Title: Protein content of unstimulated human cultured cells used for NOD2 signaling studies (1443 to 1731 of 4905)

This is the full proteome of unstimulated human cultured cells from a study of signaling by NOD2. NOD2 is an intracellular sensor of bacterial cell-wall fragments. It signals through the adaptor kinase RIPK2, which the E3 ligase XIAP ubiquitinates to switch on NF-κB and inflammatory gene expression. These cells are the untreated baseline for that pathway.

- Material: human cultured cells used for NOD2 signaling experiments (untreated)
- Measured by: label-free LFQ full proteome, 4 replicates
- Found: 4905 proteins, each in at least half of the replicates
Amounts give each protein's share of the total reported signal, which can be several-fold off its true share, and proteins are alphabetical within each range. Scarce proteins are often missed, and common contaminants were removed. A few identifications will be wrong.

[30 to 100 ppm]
gene	protein name
ABCD3	ATP-binding cassette sub-family D member 3
ACOT7	Cytosolic acyl coenzyme A thioester hydrolase
ACP1	Low molecular weight phosphotyrosine protein phosphatase
ACY1	Aminoacylase-1
ADAM10	Disintegrin and metalloproteinase domain-containing protein 10
ADNP	Activity-dependent neuroprotector homeobox protein
AGL	Glycogen debranching enzyme
AHCYL1	S-adenosylhomocysteine hydrolase-like protein 1
AK3	GTP:AMP phosphotransferase AK3, mitochondrial
ALCAM	CD166 antigen
ANKHD1	Ankyrin repeat and KH domain-containing protein 1
AP2A2	AP-2 complex subunit alpha-2
AP3M1	AP-3 complex subunit mu-1
APAF1	Apoptotic protease-activating factor 1
APPL1	DCC-interacting protein 13-alpha
ARAP1	Arf-GAP with Rho-GAP domain, ANK repeat and PH domain-containing protein 1
ARF4	ADP-ribosylation factor 4
ARHGAP17	Rho GTPase-activating protein 17
ARHGEF6	Rho guanine nucleotide exchange factor 6
ARID1A	AT-rich interactive domain-containing protein 1A
ARPC5L	Actin-related protein 2/3 complex subunit 5-like protein
ATOX1	Copper transport protein ATOX1
ATP5IF1	ATPase inhibitor, mitochondrial
ATP6V0D1	V-type proton ATPase subunit d 1
BCAS2	Pre-mRNA-splicing factor SPF27
BLVRA	Biliverdin reductase A
BLVRB	Flavin reductase (NADPH)
BMP8B/BMP8A	Bone morphogenetic protein 8B
BRD4	Bromodomain-containing protein 4
BROX	BRO1 domain-containing protein BROX
BST1	ADP-ribosyl cyclase/cyclic ADP-ribose hydrolase 2
CARM1	Histone-arginine methyltransferase CARM1
CBFB	Core-binding factor subunit beta
CCDC124	Coiled-coil domain-containing protein 124
CD2AP	CD2-associated protein
CD63	CD63 antigen
CDK11B	Cyclin-dependent kinase 11B
CEBPZ	CCAAT/enhancer-binding protein zeta
CELF2	CUGBP Elav-like family member 2
CERS2	Ceramide synthase 2
CHAMP1	Chromosome alignment-maintaining phosphoprotein 1
CHERP	Calcium homeostasis endoplasmic reticulum protein
CHMP4A	Charged multivesicular body protein 4A
CIRBP	Cold-inducible RNA-binding protein
CKB	Creatine kinase B-type
CLPTM1L	Lipid scramblase CLPTM1L
CNDP2	Cytosolic non-specific dipeptidase
COPG2	Coatomer subunit gamma-2
COPS3	COP9 signalosome complex subunit 3
COPS6	COP9 signalosome complex subunit 6
COX17	Cytochrome c oxidase copper chaperone
COX7A2	Cytochrome c oxidase subunit 7A2, mitochondrial
CPM	Carboxypeptidase M
CPSF1	Cleavage and polyadenylation specificity factor subunit 1
CPSF2	Cleavage and polyadenylation specificity factor subunit 2
CPSF3	Cleavage and polyadenylation specificity factor subunit 3
CPSF7	Cleavage and polyadenylation specificity factor subunit 7
CRTAP	Cartilage-associated protein
CSNK2A2	Casein kinase II subunit alpha'
CSNK2B	Casein kinase II subunit beta
CZIB	CXXC motif containing zinc binding protein
DAD1	Dolichyl-diphosphooligosaccharide--protein glycosyltransferase subunit DAD1
DARS2	Aspartate--tRNA ligase, mitochondrial
DCTPP1	dCTP pyrophosphatase 1
DDX24	ATP-dependent RNA helicase DDX24
DDX27	Probable ATP-dependent RNA helicase DDX27
DHX16	Pre-mRNA-splicing factor ATP-dependent RNA helicase DHX16
DNAJC13	DnaJ homolog subfamily C member 13
DNAJC9	DnaJ homolog subfamily C member 9
DNTTIP2	Deoxynucleotidyltransferase terminal-interacting protein 2
DPYD	Dihydropyrimidine dehydrogenase [NADP(+)]
DSTN	Destrin
DUSP3	Dual specificity protein phosphatase 3
EBP	3-beta-hydroxysteroid-Delta(8),Delta(7)-isomerase
ECI1	Enoyl-CoA delta isomerase 1, mitochondrial
EEF1E1	Eukaryotic translation elongation factor 1 epsilon-1
EIF2B2	Translation initiation factor eIF2B subunit beta
EIF2B3	Translation initiation factor eIF2B subunit gamma
EIF2B4	Translation initiation factor eIF2B subunit delta
EIF4A2	Eukaryotic initiation factor 4A-II
ELAC2	Zinc phosphodiesterase ELAC protein 2
ELOA	Elongin-A
ELP1	Elongator complex protein 1
EPS15	Epidermal growth factor receptor substrate 15
ERMP1	Endoplasmic reticulum metallopeptidase 1
ETHE1	Persulfide dioxygenase ETHE1, mitochondrial
EWSR1	RNA-binding protein EWS
EXOC8	Exocyst complex component 8
FCER1G	High affinity immunoglobulin epsilon receptor subunit gamma
FCGR1A	High affinity immunoglobulin gamma Fc receptor I
FDFT1	Squalene synthase
FKBP8	Peptidyl-prolyl cis-trans isomerase FKBP8
FLOT2	Flotillin-2
FTSJ3	pre-rRNA 2'-O-ribose RNA methyltransferase FTSJ3
GAR1	H/ACA ribonucleoprotein complex subunit 1
GATAD2A	Transcriptional repressor p66-alpha
GBF1	Golgi-specific brefeldin A-resistance guanine nucleotide exchange factor 1
GDI1	Rab GDP dissociation inhibitor alpha
GFUS	GDP-L-fucose synthase
GIGYF2	GRB10-interacting GYF protein 2
GIT2	ARF GTPase-activating protein GIT2
GNL3	Guanine nucleotide-binding protein-like 3
GNPDA1	Glucosamine-6-phosphate deaminase 1
GOLGA3	Golgin subfamily A member 3
GRIPAP1	GRIP1-associated protein 1
GRN	Progranulin
GSDMD	Gasdermin-D
GSTK1	Glutathione S-transferase kappa 1
GTF2F2	General transcription factor IIF subunit 2
GTSF1	Gametocyte-specific factor 1
HBS1L	HBS1-like protein
HCCS	Holocytochrome c-type synthase
HEXA	Beta-hexosaminidase subunit alpha
HGH1	Protein HGH1 homolog
HIBCH	3-hydroxyisobutyryl-CoA hydrolase, mitochondrial
HK3	Hexokinase-3
HM13	Signal peptide peptidase
HSD17B11	Estradiol 17-beta-dehydrogenase 11
HTATSF1	17S U2 SnRNP complex component HTATSF1
HYPK	Huntingtin-interacting protein K
IDE	Insulin-degrading enzyme
IDH3B	Isocitrate dehydrogenase [NAD] subunit beta, mitochondrial
IFT25	Intraflagellar transport protein 25 homolog
IK	Protein Red
ILKAP	Integrin-linked kinase-associated serine/threonine phosphatase 2C
IMPDH1	Inosine-5'-monophosphate dehydrogenase 1
INF2	Inverted formin-2
INPPL1	Phosphatidylinositol 3,4,5-trisphosphate 5-phosphatase 2
IREB2	Iron-responsive element-binding protein 2
IRF5	Interferon regulatory factor 5
ITGAL	Integrin alpha-L
IVD	Isovaleryl-CoA dehydrogenase, mitochondrial
JPT2	Jupiter microtubule associated homolog 2
KIF2C	Kinesin-like protein KIF2C
KYNU	Kynureninase
LAT2	Linker for activation of T-cells family member 2
LNPEP	Leucyl-cystinyl aminopeptidase
LPCAT1	Lysophosphatidylcholine acyltransferase 1
LSM6	U6 snRNA-associated Sm-like protein LSm6
LSM8	U6 snRNA-associated Sm-like protein LSm8
LSS	Lanosterol synthase
M0QYT0	RRM domain-containing protein
MAP2K2	Dual specificity mitogen-activated protein kinase kinase 2
MDC1	Mediator of DNA damage checkpoint protein 1
MDN1	Midasin
MMUT	Methylmalonyl-CoA mutase, mitochondrial
MOGS	Mannosyl-oligosaccharide glucosidase
MRE11	Double-strand break repair protein MRE11
MRPL37	Large ribosomal subunit protein mL37
MTOR	Serine/threonine-protein kinase mTOR
MYO1C	Unconventional myosin-Ic
NCAPG	Condensin complex subunit 3
NCF2	Neutrophil cytosol factor 2
NCKAP1L	Nck-associated protein 1-like
NDUFA13	NADH dehydrogenase [ubiquinone] 1 alpha subcomplex subunit 13
NDUFS2	NADH dehydrogenase [ubiquinone] iron-sulfur protein 2, mitochondrial
NDUFS6	NADH dehydrogenase [ubiquinone] iron-sulfur protein 6, mitochondrial
NDUFV3	NADH dehydrogenase [ubiquinone] flavoprotein 3, mitochondrial
NEK9	Serine/threonine-protein kinase Nek9
NHERF1	Na(+)/H(+) exchange regulatory cofactor NHE-RF1
NIBAN2	Protein Niban 2
NIFK	MKI67 FHA domain-interacting nucleolar phosphoprotein
NIPBL	Nipped-B-like protein
NIPSNAP2	Protein NipSnap homolog 2
NMI	N-myc-interactor
NPC2	NPC intracellular cholesterol transporter 2
NPLOC4	Nuclear protein localization protein 4 homolog
NSFL1C	NSFL1 cofactor p47
NUCB1	Nucleobindin-1
NUP160	Nuclear pore complex protein Nup160
NXF1	Nuclear RNA export factor 1
OCIAD1	OCIA domain-containing protein 1
OGT	UDP-N-acetylglucosamine--peptide N-acetylglucosaminyltransferase 110 kDa subunit
OPLAH	5-oxoprolinase
OXSR1	Serine/threonine-protein kinase OSR1
PARVG	Gamma-parvin
PAXX	Protein PAXX
PCYOX1	Prenylcysteine oxidase 1
PDCD4	Programmed cell death protein 4
PDE12	2',5'-phosphodiesterase 12
PES1	Pescadillo homolog
PFDN5	Prefoldin subunit 5
PGM1	Phosphoglucomutase-1
PGRMC2	Membrane-associated progesterone receptor component 2
PHF5A	PHD finger-like domain-containing protein 5A
PHIP	PH-interacting protein
PHPT1	14 kDa phosphohistidine phosphatase
PITPNB	Phosphatidylinositol transfer protein beta isoform
PLD3	5'-3' exonuclease PLD3
PMVK	Phosphomevalonate kinase
PNPT1	Polyribonucleotide nucleotidyltransferase 1, mitochondrial
POLDIP2	Polymerase delta-interacting protein 2
POR	NADPH--cytochrome P450 reductase
PPIL1	Peptidyl-prolyl cis-trans isomerase-like 1
PPM1A	Protein phosphatase 1A
PPP2R1B	Serine/threonine-protein phosphatase 2A 65 kDa regulatory subunit A beta isoform
PRPS1	Ribose-phosphate pyrophosphokinase 1
PRR14L	Protein PRR14L
PSMD10	26S proteasome non-ATPase regulatory subunit 10
PSMD9	26S proteasome non-ATPase regulatory subunit 9
PTPN7	Tyrosine-protein phosphatase non-receptor type 7
PUM3	Pumilio homolog 3
PUS1	Pseudouridylate synthase 1 homolog
PYM1	Partner of Y14 and mago
RAB21	Ras-related protein Rab-21
RAB35	Ras-related protein Rab-35
RAB3GAP1	Rab3 GTPase-activating protein catalytic subunit
RAB44	Ras-related protein Rab-44
RABL6	Rab-like protein 6
RAD21	Double-strand-break repair protein rad21 homolog
RAE1	mRNA export factor RAE1
RASGRP2	RAS guanyl-releasing protein 2
RBM10	RNA-binding protein 10
RBM27	RNA-binding protein 27
RDX	Radixin
RFC2	Replication factor C subunit 2
RMDN1	Regulator of microtubule dynamics protein 1
RNASEH2C	Ribonuclease H2 subunit C
RNF40	E3 ubiquitin-protein ligase BRE1B
RO60	RNA-binding protein RO60
RPA2	Replication protein A 32 kDa subunit
RPA3	Replication protein A 14 kDa subunit
RPE	Ribulose-phosphate 3-epimerase
RPRD1B	Regulation of nuclear pre-mRNA domain-containing protein 1B
RPS4Y1	Small ribosomal subunit protein eS4, Y isoform 1
SAMM50	Sorting and assembly machinery component 50 homolog
SCAF4	SR-related and CTD-associated factor 4
SCAMP2	Secretory carrier-associated membrane protein 2
SDF2L1	Stromal cell-derived factor 2-like protein 1
SEC23IP	SEC23-interacting protein
SEH1L	Nucleoporin SEH1
SF3A2	Splicing factor 3A subunit 2
SGTA	Small glutamine-rich tetratricopeptide repeat-containing protein alpha
SIN3A	Paired amphipathic helix protein Sin3a
SKIC8	Superkiller complex protein 8
SLC1A5	Neutral amino acid transporter B(0)
SLK	STE20-like serine/threonine-protein kinase
SMARCB1	SWI/SNF-related matrix-associated actin-dependent regulator of chromatin subfamily B member 1
SMARCD2	SWI/SNF-related matrix-associated actin-dependent regulator of chromatin subfamily D member 2
SNW1	SNW domain-containing protein 1
SNX27	Sorting nexin-27
SNX6	Sorting nexin-6
SPAG9	C-Jun-amino-terminal kinase-interacting protein 4
SPN	Leukosialin
SRSF11	Serine/arginine-rich splicing factor 11
SRSF4	Serine/arginine-rich splicing factor 4
SSR1	Translocon-associated protein subunit alpha
STAU2	Double-stranded RNA-binding protein Staufen homolog 2
STK26	Serine/threonine-protein kinase 26
STX4	Syntaxin-4
STXBP3	Syntaxin-binding protein 3
SURF4	Surfeit locus protein 4
TBCD	Tubulin-specific chaperone D
TBL3	Transducin beta-like protein 3
TFAM	Transcription factor A, mitochondrial
TFG	Protein TFG
TICAM2/TMED7	TIR domain-containing adapter molecule 2
TIPRL	TIP41-like protein
TMCO1	Calcium load-activated calcium channel
TMEM109	Voltage-gated monoatomic cation channel TMEM109
TMX3	Protein disulfide-isomerase TMX3
TNFAIP8L2	Tumor necrosis factor alpha-induced protein 8-like protein 2
TOMM34	Mitochondrial import receptor subunit TOM34
TRIM33	E3 ubiquitin-protein ligase TRIM33
TRIP12	E3 ubiquitin-protein ligase TRIP12
TUBA4A	Tubulin alpha-4A chain
TUBB4A	Tubulin beta-4A chain
TUBGCP2	Gamma-tubulin complex component 2
TUBGCP3	Gamma-tubulin complex component 3
TYMS	Thymidylate synthase
UAP1L1	UDP-N-acetylhexosamine pyrophosphorylase-like protein 1
UBA3	NEDD8-activating enzyme E1 catalytic subunit
UBA7	Ubiquitin-like modifier-activating enzyme 7
UBLCP1	Ubiquitin-like domain-containing CTD phosphatase 1
UBR7	Putative E3 ubiquitin-protein ligase UBR7
UNC45A	Protein unc-45 homolog A
UQCRB	Cytochrome b-c1 complex subunit 7
USP39	Ubiquitin carboxyl-terminal hydrolase 39
USP47	Ubiquitin carboxyl-terminal hydrolase 47
VAPB	Vesicle-associated membrane protein-associated protein B/C
VAV1	Proto-oncogene vav
VCPIP1	Deubiquitinating protein VCPIP1
WDR26	WD repeat-containing protein 26
WDR36	WD repeat-containing protein 36
YLPM1	YLP motif-containing protein 1
YTHDF2	YTH domain-containing family protein 2
YY1	Transcriptional repressor protein YY1
ZNF638	Zinc finger protein 638
ZPR1	Zinc finger protein ZPR1